**Drosophila melanogaster JMJD6 – Bifunctional arginine demethylase and lysyl-hydroxylase JMJD6**

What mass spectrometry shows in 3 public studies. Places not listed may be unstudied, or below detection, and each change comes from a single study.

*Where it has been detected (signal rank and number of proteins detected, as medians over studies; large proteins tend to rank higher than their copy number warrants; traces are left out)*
- preblastoderm embryo extract  rank 1600 of 2500 (1 study)
- S2R+ cells  rank 3000 of 4200 (1 study)

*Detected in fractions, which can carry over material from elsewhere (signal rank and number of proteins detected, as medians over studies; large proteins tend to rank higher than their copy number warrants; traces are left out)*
- L2-4 cells, final pellet  rank 770 of 3300 (1 study)

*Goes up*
- Drosophila S2R+ cells; Fl(2)d knockdown vs lacZ control knockdown: 2.1× (n=4)